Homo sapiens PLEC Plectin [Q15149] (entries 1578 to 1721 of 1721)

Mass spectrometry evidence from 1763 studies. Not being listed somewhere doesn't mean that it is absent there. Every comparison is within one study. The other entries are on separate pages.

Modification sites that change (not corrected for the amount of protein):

S4386 phosphorylation (Q15149): 10% serum (10 min) vs untreated [human HepG2 cells]: 1.5x higher (n=4)
S4386 phosphorylation (Q15149): monkeypox virus infection (24 h) vs mock [human foreskin fibroblast HFF-1 cells]: 1.8x higher (n=5)
S4386 phosphorylation (Q15149): clustered ephrin-A1-Fc (20 min) vs Fc control [human PC-3 prostate cancer cells, serum-starved overnight]: 2.9x lower (n=4)
S4386 phosphorylation (Q15149): USP7 inhibitor (2 h) vs untreated [human retinal pigment epithelial cells]: 1.8x lower (n=3)
S4386 phosphorylation (Q15149): USP7 inhibitor (4 h) vs untreated [human retinal pigment epithelial cells]: 2.2x lower (n=2)
S4386 phosphorylation (Q15149): okadaic acid vs untreated [human retinal pigment epithelial cells]: 2.7x lower (n=3)
S4386 phosphorylation (Q15149): 2 µM rosiglitazone vs solvent control [differentiated human SGBS adipocytes at day 12]: 1.8x lower (n=4)
S4386 phosphorylation (Q15149): insulin (10 nM, 15 min) vs unstimulated [human SH-SY5Y neuroblastoma cells, serum-starved for 4 h]: 3.5x higher (n=5)
S4386 phosphorylation (Q15149): IGF-1 (10 nM, 15 min) vs unstimulated [human SH-SY5Y neuroblastoma cells, serum-starved for 4 h]: 3.6x higher (n=6)
S4386 phosphorylation (Q15149): 1Ins analog (10 nM, 15 min) vs unstimulated [human SH-SY5Y neuroblastoma cells, serum-starved for 4 h]: 5.9x higher (n=6)
S4386 phosphorylation (Q15149): SCF (8 min) vs untreated [human skin-derived mast cells cultured from skin]: 1.8x higher (n=3)
S4386 phosphorylation (Q15149): SCF (30 min) vs untreated [human skin-derived mast cells cultured from skin]: 1.8x higher (n=3)
S4386 phosphorylation (Q15149): SCF (8 min) vs untreated [human skin-derived mast cells cultured from foreskin tissue]: 1.8x higher (n=3)
S4386 phosphorylation (Q15149): SCF (30 min) vs untreated [human skin-derived mast cells cultured from foreskin tissue]: 1.8x higher (n=3)
S4386 phosphorylation (Q15149): additional 10% serum (10 min) vs untreated [human SU-DHL-4 cells]: 1.6x lower (n=4)
S4389 phosphorylation (Q15149): SARS-CoV-2 infection (24 h) vs mock [human A549-ACE2 cells]: 1.8x higher (n=3)
S4389 phosphorylation (Q15149): advanced heart failure vs non-failing control [left ventricle myocardium of adult humans]: 1.7x lower (n=8)
S4389 phosphorylation (Q15149): calcium ionophore-derived EVs (30 min) vs PBS [human HMEC-1 microvascular endothelial cells]: 1.5x higher (n=3)
S4389 phosphorylation (Q15149): cisplatin for 24 h vs untreated, V5-CT45 cells [human OVCAR5 ovarian cancer cells]: 1.6x higher (n=4)
S4389 phosphorylation (Q15149): clustered ephrin-A1-Fc (20 min) vs Fc control [human PC-3 prostate cancer cells, serum-starved overnight]: 2.7x lower (n=4)
S4389 phosphorylation (Q15149): USP7 inhibitor (4 h) vs untreated [human retinal pigment epithelial cells]: 1.6x lower (n=2)
S4389 phosphorylation (Q15149): okadaic acid vs untreated [human retinal pigment epithelial cells]: 2.3x lower (n=3)
S4389 phosphorylation (Q15149): 2 µM rosiglitazone vs solvent control [differentiated human SGBS adipocytes at day 12]: 1.8x lower (n=4)
S4389 phosphorylation (Q15149): SCF (8 min) vs untreated [human skin-derived mast cells cultured from skin]: 1.7x higher (n=3)
S4389 phosphorylation (Q15149): SCF (8 min) vs untreated [human skin-derived mast cells cultured from foreskin tissue]: 1.7x higher (n=3)
S4389 phosphorylation (Q15149): hypertonic shock for 5 min vs untreated control [human WTC11 induced pluripotent stem cells in pluripotency medium]: 4.3x higher (n=4)
S4390 phosphorylation (Q15149): 2 µM rosiglitazone vs solvent control [differentiated human SGBS adipocytes at day 12]: 2.3x lower (n=4)
S4390 phosphorylation (Q15149): MRTX1257 (72 h) vs DMSO [human SW837 colorectal cancer cells]: 2x higher (n=4)
S4391 and/or S4392 phosphorylation (Q15149): 2 µM rosiglitazone vs solvent control [differentiated human SGBS adipocytes at day 12]: 4.3x lower (n=4)
S4396 phosphorylation (Q15149): MRTX1257 (24 h) vs DMSO [human NCI-H358 lung cancer cells]: 1.4x higher (n=4)
S4396 phosphorylation (Q15149): 14H SGK inhibitor vs DMSO, both with IGF1 [human HEK293 cells]: 1.6x lower (n=3)
S4396 phosphorylation (Q15149): monkeypox virus infection (12 h) vs mock [human foreskin fibroblast HFF-1 cells]: 1.9x higher (n=5)
S4396 phosphorylation (Q15149): monkeypox virus infection (24 h) vs mock [human foreskin fibroblast HFF-1 cells]: 2.9x higher (n=5)
S4396 phosphorylation (Q15149): 10% serum (10 min) vs untreated [human ML-1 cells]: 1.5x higher (n=4)
S4396 phosphorylation (Q15149): lapatinib (24 h) vs DMSO [human OE19 oesophageal adenocarcinoma cells]: 1.8x higher (n=3)
S4396 phosphorylation (Q15149): okadaic acid vs untreated [human retinal pigment epithelial cells]: 1.4x lower (n=3)
S4396 phosphorylation (Q15149): SCF (8 min) vs untreated [human skin-derived mast cells cultured from skin]: 3.2x lower (n=3)
S4396 phosphorylation (Q15149): SCF (30 min) vs untreated [human skin-derived mast cells cultured from skin]: 1.6x lower (n=3)
S4396 phosphorylation (Q15149): SCF (8 min) vs untreated [human skin-derived mast cells cultured from foreskin tissue]: 3.2x lower (n=3)
S4396 phosphorylation (Q15149): SCF (30 min) vs untreated [human skin-derived mast cells cultured from foreskin tissue]: 1.6x lower (n=3)
S4400 phosphorylation (Q15149): 2 µM rosiglitazone vs solvent control [differentiated human SGBS adipocytes at day 12]: 2.1x lower (n=4)
S4406 phosphorylation (Q15149): 10% serum (10 min) vs untreated [human DLD-1 cells]: 99x higher (n=4)
S4406 phosphorylation (Q15149): vvDD-IL2 vaccinia virus infection vs mock [human PANC-1 pancreatic carcinoma cells]: 1.8x higher (n=4)
S4406 phosphorylation (Q15149): copanlisib plus subasumstat (24 h) vs vehicle control (24 h) [human pancreatic ductal adenocarcinoma cells]: 1.6x higher (n=3)
S4406 phosphorylation (Q15149): USP7 inhibitor (4 h) vs untreated [human retinal pigment epithelial cells]: 1.4x higher (n=2)
S4406 phosphorylation (Q15149): okadaic acid vs untreated [human retinal pigment epithelial cells]: 7.4x higher (n=3)
S4406 phosphorylation (Q15149): SCF (8 min) vs untreated [human skin-derived mast cells cultured from skin]: quantified only in SCF 8 min (n=3)
S4406 phosphorylation (Q15149): SCF (30 min) vs untreated [human skin-derived mast cells cultured from skin]: quantified only in SCF 30 min (n=3)
S4406 phosphorylation (Q15149): SCF (8 min) vs untreated [human skin-derived mast cells cultured from foreskin tissue]: quantified only in SCF 8 min (n=3)
S4406 phosphorylation (Q15149): SCF (30 min) vs untreated [human skin-derived mast cells cultured from foreskin tissue]: quantified only in SCF 30 min (n=3)
S4406 phosphorylation (Q15149): LB-100 (4 µM, 12 h) vs untreated [human SW-480 colorectal adenocarcinoma cells]: 2.5x higher (n=4)
S4406 phosphorylation (Q15149): trametinib (1 µM, 2 h) vs DMSO [human WM239a melanoma cells stably expressing BRAF V600E]: 15x lower (n=4)
S4408 phosphorylation (Q15149): MRTX1257 (24 h) vs DMSO [human NCI-H358 lung cancer cells]: 5.2x lower (n=4)
S4408 phosphorylation (Q15149): MRTX1257 (72 h) vs DMSO [human NCI-H358 lung cancer cells]: 1.7x lower (n=4)
S4408 phosphorylation (Q15149): MRTX1257 (24 h) vs DMSO [human SW837 colorectal cancer cells]: 2.1x lower (n=4)
S4430 phosphorylation (Q15149): copanlisib plus subasumstat (24 h) vs vehicle control (24 h) [human pancreatic ductal adenocarcinoma cells]: 2.1x higher (n=3)
S4590 phosphorylation (Q15149): LB-100 (4 µM, 12 h) vs untreated [human SW-480 colorectal adenocarcinoma cells]: 5.3x higher (n=4)
S4607 phosphorylation (Q15149): copanlisib (24 h) vs vehicle control (24 h) [human pancreatic ductal adenocarcinoma cells]: 3x higher (n=3)
S4607 phosphorylation (Q15149): copanlisib plus subasumstat (24 h) vs vehicle control (24 h) [human pancreatic ductal adenocarcinoma cells]: 2.9x higher (n=3)
S4613 phosphorylation (Q15149): monkeypox virus infection (24 h) vs mock [human foreskin fibroblast HFF-1 cells]: 2.8x lower (n=5)
S4613 phosphorylation (Q15149): lapatinib (24 h) vs DMSO [human OE19 oesophageal adenocarcinoma cells]: 2.5x higher (n=3)
S4613 phosphorylation (Q15149): okadaic acid vs untreated [human retinal pigment epithelial cells]: 2x lower (n=3)
S4613 phosphorylation (Q15149): differentiated adipocytes (solvent) vs preadipocytes [differentiated human SGBS adipocytes at day 12 vs human SGBS preadipocytes]: 3.5x lower (n=4)
S4613 phosphorylation (Q15149): 10 µM ALGERNON (72 h) vs untreated [human U251 glioblastoma cells]: 2.1x lower (n=4)
S4616 phosphorylation (Q15149): brigatinib (2.5 µM, 24 h) vs untreated [human OVCAR-8 ovarian cancer cells]: 2x higher (n=3)
S4616 phosphorylation (Q15149): okadaic acid vs untreated [human retinal pigment epithelial cells]: 1.4x lower (n=3)
S4618 phosphorylation (Q15149): 10% serum (10 min) vs untreated [human cardiac myocytes (HCM) in culture]: 12x lower (n=4)
S4618 phosphorylation (Q15149): monkeypox virus infection (24 h) vs mock [human foreskin fibroblast HFF-1 cells]: 4.2x lower (n=5)
S4618 phosphorylation (Q15149): 10% serum (10 min) vs untreated [human ML-1 cells]: 8.2x lower (n=4)
S4618 phosphorylation (Q15149): DYRK1A(WT)-SFB overexpression vs parental [human RPE-1 retinal pigment epithelial cells]: 2.2x higher (n=4)
S4618 phosphorylation (Q15149): kinase-dead DYRK1A(K188R)-SFB vs wild-type DYRK1A-SFB overexpression [human RPE-1 retinal pigment epithelial cells]: 2.6x lower (n=4)
S4618 phosphorylation (Q15149): differentiated adipocytes (solvent) vs preadipocytes [differentiated human SGBS adipocytes at day 12 vs human SGBS preadipocytes]: 8x lower (n=4)
S4618 phosphorylation (Q15149): MRTX1257 (72 h) vs DMSO [human SW837 colorectal cancer cells]: 1.4x higher (n=4)
S4620 phosphorylation (Q15149): differentiated adipocytes (solvent) vs preadipocytes [differentiated human SGBS adipocytes at day 12 vs human SGBS preadipocytes]: 15x lower (n=4)
S4622 phosphorylation (Q15149): hypoxia and glucose deprivation vs normoxia and glucose-replete [human 5637 bladder cancer cells]: 6.3x higher (n=3)
S4622 phosphorylation (Q15149): 10% serum (10 min) vs untreated [human HepG2 cells]: 35x lower (n=4)
S4622 phosphorylation (Q15149): FGF4 (1 h) vs untreated [human MCF-7 breast cancer cells]: 2x lower (n=3)
S4622 phosphorylation (Q15149): 10% serum (10 min) vs untreated [human MIA PaCa-2 cells]: 4.1x lower (n=4)
S4622 phosphorylation (Q15149): USP7 inhibitor (4 h) vs untreated [human retinal pigment epithelial cells]: 1.3x lower (n=2)
S4622 phosphorylation (Q15149): okadaic acid vs untreated [human retinal pigment epithelial cells]: 1.7x lower (n=3)
S4622 phosphorylation (Q15149): DYRK1B-SFB overexpression (doxycycline, 36 h) vs DYRK1B control line [human RPE1 epithelial cells]: 1.3x higher (n=2)
S4622 phosphorylation (Q15149): DYRK1A(WT)-SFB overexpression vs parental [human RPE-1 retinal pigment epithelial cells]: 2.1x higher (n=4)
S4622 phosphorylation (Q15149): kinase-dead DYRK1A(K188R)-SFB vs wild-type DYRK1A-SFB overexpression [human RPE-1 retinal pigment epithelial cells]: 2.4x lower (n=4)
S4622 phosphorylation (Q15149): differentiated adipocytes (solvent) vs preadipocytes [differentiated human SGBS adipocytes at day 12 vs human SGBS preadipocytes]: 3.6x lower (n=4)
S4626 phosphorylation (Q15149): CRP-XL (10 µg/ml, 5 min) vs resting [washed blood platelets from healthy adult volunteers]: 1.9x lower (n=5)
S4626 phosphorylation (Q15149): differentiated adipocytes (solvent) vs preadipocytes [differentiated human SGBS adipocytes at day 12 vs human SGBS preadipocytes]: 4.9x lower (n=4)
S4642 phosphorylation (Q15149): 30 min anti-IgM stimulation vs unstimulated, both with DMSO solvent [human BL-2 Burkitt lymphoma cells]: 1.6x lower (n=2)
S4642 phosphorylation (Q15149): cardiac progenitor cell EVs (30 min) vs PBS [human HMEC-1 microvascular endothelial cells]: 1.9x higher (n=3)
S4642 phosphorylation (Q15149): okadaic acid vs untreated [human retinal pigment epithelial cells]: 1.4x lower (n=3)
S4642 phosphorylation (Q15149): 2 µM rosiglitazone vs solvent control [differentiated human SGBS adipocytes at day 12]: 2.5x lower (n=4)
S4670 phosphorylation (Q15149): CRP-XL (10 µg/ml, 5 min) vs resting [washed blood platelets from healthy adult volunteers]: 1.9x higher (n=5)
S4670 phosphorylation (Q15149): 10% serum (10 min) vs untreated [human cardiac myocytes (HCM) in culture]: 3.1x higher (n=4)
S4670 phosphorylation (Q15149): 10% serum (10 min) vs untreated [human ML-1 cells]: 52x higher (n=4)
S4672 phosphorylation (Q15149): cisplatin for 24 h vs untreated, V5-CT45 cells [human OVCAR5 ovarian cancer cells]: 2.6x lower (n=4)
S4675 phosphorylation (Q15149): hypoxia and glucose deprivation vs normoxia and glucose-replete [human 5637 bladder cancer cells]: 2.7x lower (n=3)
S4675 phosphorylation (Q15149): cisplatin for 24 h vs untreated, V5-CT45 cells [human OVCAR5 ovarian cancer cells]: 3.1x lower (n=4)
S4675 phosphorylation (Q15149): okadaic acid vs untreated [human retinal pigment epithelial cells]: 1.7x higher (n=3)
S647 phosphorylation (Q15149): 10% serum (10 min) vs untreated [human ML-1 cells]: 2.5x lower (n=4)
S720 phosphorylation (Q15149): 10% serum (10 min) vs untreated [human DLD-1 cells]: 1.8x lower (n=4)
S720 phosphorylation (Q15149): monkeypox virus infection (24 h) vs mock [human foreskin fibroblast HFF-1 cells]: 1.7x higher (n=5)
S720 phosphorylation (Q15149): activation for 18 h vs unstimulated [human Jurkat T cells]: 1.9x higher (n=3)
S720 phosphorylation (Q15149): USP7 inhibitor (4 h) vs untreated [human retinal pigment epithelial cells]: 1.3x higher (n=2)
S720 phosphorylation (Q15149): LB-100 (4 µM, 12 h) vs untreated [human SW-480 colorectal adenocarcinoma cells]: 1.6x higher (n=4)
T152 phosphorylation (Q15149): okadaic acid vs untreated [human retinal pigment epithelial cells]: 1.9x higher (n=3)
T2886 phosphorylation (Q15149): vvDD-IL2 vaccinia virus infection vs mock [human PANC-1 pancreatic carcinoma cells]: 1.3x lower (n=4)
T3785 phosphorylation (Q15149): USP7 inhibitor (2 h) vs untreated [human retinal pigment epithelial cells]: 1.5x higher (n=3)
T4030 phosphorylation (Q15149): HBSS starvation (1 h) vs fed DMEM [human A549 cells]: 3.4x higher (n=6)
T4030 phosphorylation (Q15149): CRP-XL (10 µg/ml, 5 min) vs resting [washed blood platelets from healthy adult volunteers]: 3.2x higher (n=5)
T4030 phosphorylation (Q15149): 10% serum (10 min) vs untreated [human BT-474 cells]: 2.6x lower (n=4)
T4030 phosphorylation (Q15149): 10% serum (10 min) vs untreated [human DLD-1 cells]: 1.5x lower (n=4)
T4030 phosphorylation (Q15149): calcium ionophore-derived EVs (30 min) vs PBS [human HMEC-1 microvascular endothelial cells]: 3.2x lower (n=3)
T4030 phosphorylation (Q15149): 10% serum (10 min) vs untreated [human ML-1 cells]: 1.6x higher (n=4)
T4030 phosphorylation (Q15149): M2a (M-CSF, then IL-4 and IL-13) vs M1 (GM-CSF, then LPS and IFN-γ) [primary human monocyte-derived macrophages differentiated in vitro from blood CD14+ monocytes]: 3.4x higher (n=4)
T4030 phosphorylation (Q15149): cisplatin for 24 h vs untreated, V5-CT45 cells [human OVCAR5 ovarian cancer cells]: quantified only in CT45 untreated (n=4)
T4030 phosphorylation (Q15149): vvDD-IL2 vaccinia virus infection vs mock [human PANC-1 pancreatic carcinoma cells]: 1.5x lower (n=4)
T4030 phosphorylation (Q15149): USP7 inhibitor (2 h) vs untreated [human retinal pigment epithelial cells]: 1.4x higher (n=3)
T4030 phosphorylation (Q15149): USP7 inhibitor (4 h) vs untreated [human retinal pigment epithelial cells]: 1.7x higher (n=2)
T4030 phosphorylation (Q15149): okadaic acid vs untreated [human retinal pigment epithelial cells]: 1.7x higher (n=3)
T4030 phosphorylation (Q15149): DYRK1A(WT)-SFB overexpression vs parental [human RPE-1 retinal pigment epithelial cells]: 2.6x higher (n=4)
T4030 phosphorylation (Q15149): kinase-dead DYRK1A(K188R)-SFB vs wild-type DYRK1A-SFB overexpression [human RPE-1 retinal pigment epithelial cells]: 2.7x lower (n=4)
T4030 phosphorylation (Q15149): differentiated adipocytes (solvent) vs preadipocytes [differentiated human SGBS adipocytes at day 12 vs human SGBS preadipocytes]: 5.2x lower (n=4)
T4030 phosphorylation (Q15149): SCF (30 min) vs untreated [human skin-derived mast cells cultured from skin]: 2x lower (n=3)
T4030 phosphorylation (Q15149): SCF (30 min) vs untreated [human skin-derived mast cells cultured from foreskin tissue]: 2x lower (n=3)
T4363 and/or S4365 and/or T4367 phosphorylation (Q15149): 2 µM rosiglitazone vs solvent control [differentiated human SGBS adipocytes at day 12]: quantified only in solvent (n=4)
T4363 and/or S4365 and/or T4367 phosphorylation (Q15149): differentiated adipocytes (solvent) vs preadipocytes [differentiated human SGBS adipocytes at day 12 vs human SGBS preadipocytes]: quantified only in solvent (n=4)
T4553 phosphorylation (Q15149): 10% serum (10 min) vs untreated [human cardiac myocytes (HCM) in culture]: 2.3x lower (n=4)
T4608 phosphorylation (Q15149): vvDD-IL2 vaccinia virus infection vs mock [human PANC-1 pancreatic carcinoma cells]: 2.4x higher (n=4)
T4623 phosphorylation (Q15149): DYRK1B-SFB overexpression (doxycycline, 36 h) vs DYRK1B control line [human RPE1 epithelial cells]: 1.3x higher (n=2)
T4623 phosphorylation (Q15149): MRTX1257 (72 h) vs DMSO [human SW837 colorectal cancer cells]: 1.3x higher (n=4)
T4632 phosphorylation (Q15149): hypoxia and glucose deprivation vs normoxia and glucose-replete [human 5637 bladder cancer cells]: 3.7x higher (n=3)
T893 phosphorylation (Q15149): vvDD-IL2 vaccinia virus infection vs mock [human PANC-1 pancreatic carcinoma cells]: 1.8x lower (n=4)
Y1419 phosphorylation (Q15149): regorafenib, selumetinib, vemurafenib and GDC-0994 combination vs vehicle [human SW620 colorectal carcinoma cells]: 2.5x higher (n=2)
Y3134 phosphotyrosine (Q15149): ETC-159 (56 h) vs vehicle [orthotopic xenograft tumours of human HPAF-II pancreatic cancer cells in NSG mice]: 1.7x higher (n=5)
Y3362 tyrosine phosphorylation (Q15149): CSK inhibitor (120 min) vs DMSO [human TMD8 B-cell lymphoma cells]: 2.1x lower (n=3)
Y396 phosphorylation (Q15149): additional 10% serum (10 min) vs untreated [human SU-DHL-4 cells]: 16x higher (n=4)
Y3994 phosphorylation (Q15149): 10% serum (10 min) vs untreated [human ML-1 cells]: 8.2x lower (n=4)
Y4393 phosphorylation (Q15149): insulin (10 nM, 15 min) vs unstimulated [human SH-SY5Y neuroblastoma cells, serum-starved for 4 h]: 4.5x higher (n=5)
Y4393 phosphotyrosine (Q15149): pirtobrutinib vs DMSO in wild-type BTK cells [human TMD8 lymphoma cells expressing BTK]: 2.1x higher (n=2)
Y4393 phosphotyrosine (Q15149): pirtobrutinib vs DMSO in BTK L528W cells [human TMD8 lymphoma cells expressing BTK]: 2x higher (n=3)
Y4611 phosphorylation (Q15149): DYRK1B-SFB overexpression (doxycycline, 36 h) vs DYRK1B control line [human RPE1 epithelial cells]: 1.9x lower (n=2)
Y4615 phosphorylation (Q15149): DYRK1B-SFB overexpression (doxycycline, 36 h) vs DYRK1B control line [human RPE1 epithelial cells]: 1.6x lower (n=2)
Y4615 phosphotyrosine (Q15149): pirtobrutinib vs DMSO in wild-type BTK cells [human TMD8 lymphoma cells expressing BTK]: 1.5x lower (n=2)
Y4615 phosphotyrosine (Q15149): pirtobrutinib vs DMSO in BTK L528W cells [human TMD8 lymphoma cells expressing BTK]: 1.9x lower (n=3)
Y4668 phosphorylation (Q15149): 10% serum (10 min) vs untreated [human ML-1 cells]: 10x lower (n=4)